== Rattus norvegicus Igg-2a (Ig gamma-2A chain C region) ==

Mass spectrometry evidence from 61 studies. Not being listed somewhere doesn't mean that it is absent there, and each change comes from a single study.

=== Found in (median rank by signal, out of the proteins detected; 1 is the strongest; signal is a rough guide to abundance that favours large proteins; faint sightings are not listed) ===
• periodontal ligament  #8 of 190 (1 study)
• bronchoalveolar lavage fluid  #16 of 470 (1 study)
• blood plasma  #20 of 670 (2 studies, 16 to 25)
• cochlea  #78 of 2000 (1 study)
• prostate  #190 of 3900 (1 study)
• right atrium  #300 of 5700 (1 study)
• skin  #120 of 780 (1 study)
• plantaris muscle  #140 of 1100 (1 study)
• left atrium  #330 of 5600 (1 study)
• cerebrospinal fluid  #120 of 730 (2 studies, 32 to 210)
• urine  #210 of 1900 (1 study)
• ovary  #250 of 2400 (1 study)
• heart  #240 of 2000 (10 studies, middle half 160 to 440)
• blood  #200 of 1400 (1 study)
• neurointermediate lobe of pituitary  #540 of 7800 (1 study)
• right ventricle  #400 of 3200 (2 studies, 260 to 530)
• lung  #540 of 5100 (3 studies, 190 to 570)
• trigeminal ganglion  #520 of 4800 (1 study)
• left ventricle  #580 of 5400 (1 study)
• heart left ventricle  #440 of 3100 (4 studies, 180 to 960)
• blood serum  #210 of 660 (2 studies, 4 to 410)
• colon  #370 of 1800 (1 study)
• heart ventricle  #430 of 2100 (1 study)
• heart primordium  #850 of 7200 (1 study)
• muscle  #390 of 1400 (1 study)
• liver  #830 of 3500 (8 studies, middle half 230 to 1300)
• spinal cord  #1200 of 6200 (3 studies, 300 to 2900)
• skeletal muscle  #820 of 2600 (2 studies, 670 to 980)
• kidney  #1300 of 5100 (5 studies, 570 to 1900)
• testis  #1000 of 3000 (4 studies, 130 to 2300)
• medial prefrontal cortex  #1400 of 4500 (1 study)
• brain  #1400 of 3600 (4 studies, 890 to 3000)
• spleen  #1300 of 2600 (1 study)
• hippocampus  #2100 of 6200 (4 studies, 1100 to 3200)
• lateral septum  #1800 of 3800 (1 study)
• medial amygdala  #2000 of 4500 (1 study)
• nucleus accumbens  #2500 of 5900 (2 studies, 1900 to 3000)
• primitive heart tube  #3100 of 7100 (1 study)
• frontal cortex  #2800 of 4800 (1 study)

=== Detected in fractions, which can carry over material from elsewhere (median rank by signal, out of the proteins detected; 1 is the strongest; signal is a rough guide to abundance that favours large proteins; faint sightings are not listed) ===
• urine, extracellular vesicles  #9 of 410 (1 study)
• blood plasma, depleted of abundant proteins  #42 of 2900 (2 studies, 15 to 70)
• right ventricle, mitochondria  #460 of 2500 (1 study)
• liver, microsomes  #920 of 5400 (1 study)

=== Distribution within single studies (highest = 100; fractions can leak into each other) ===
• heart 100, lung 62, testis 50, skeletal muscle 48, down to brain 5
• lung 100, skeletal muscle 48, kidney 22, testis 17
• microvascular fragment spheroids 100, angiotumoroids 15

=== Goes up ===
• angiotumoroid (tumor cells plus microvascular fragments) vs tumor cell spheroid — angiotumoroids of primary rat breast tumor cells co-cultured with adipose-derived microvascular fragments in low-attachment culture vs spheroids of primary rat breast tumor cells grown in low-attachment culture — quantified only in Angiotumoroid (n=4)
• 15 days vs day of myocardial infarction, untreated — heart tissue of rats — 5.5× (n=3)
• 3 h after oleic acid vs before treatment — lung tissue of rats — 3.6× (n=3)
• cryoapplication spinal cord injury site vs intact (15 h) — spinal cord of adult Sprague-Dawley rats — 6× (n=2)

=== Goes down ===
• angiotumoroid (tumor cells plus microvascular fragments) vs microvascular fragment spheroid — angiotumoroids of primary rat breast tumor cells co-cultured with adipose-derived microvascular fragments in low-attachment culture vs spheroids of rat adipose-derived microvascular fragments grown in low-attachment culture — 6.1× (n=4)
• TNBS-induced ulcerative colitis vs untreated control — colon tissue of rats — 5.6× (n=3)
• doxorubicin vs saline — hearts of young Sprague-Dawley rats, males and females pooled — 2.7× (n=6)
• Rbm20 knockout vs wild type — ventricular heart tissue of 3-week-old rats — 1.6× (n=8)
• ZSF1 obese HFpEF vs WKY control — liver of rats — 3.8× (n=5)

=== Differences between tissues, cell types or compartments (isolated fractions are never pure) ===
• defect callus with scaffold vs contralateral bone, non-diabetic rats, 21 days — femoral bone tissue of rats — 1.8× higher (n=4)
• defect callus with scaffold vs contralateral bone, diabetic rats, 21 days — femoral bone tissue of rats — 1.8× higher (n=4)
• kidney vs lung — Rattus norvegicus — 3.1× lower (n=8, technical repeats)
• liver vs brain — Rattus norvegicus — 3.8× higher (n=8, technical repeats)
• lung vs kidney — Rattus norvegicus — 4.2× higher (n=4)
• leg muscle vs kidney — Rattus norvegicus — 2.4× higher (n=4)
• testis vs liver, both fresh frozen — Rattus norvegicus — 2.6× higher (n=4)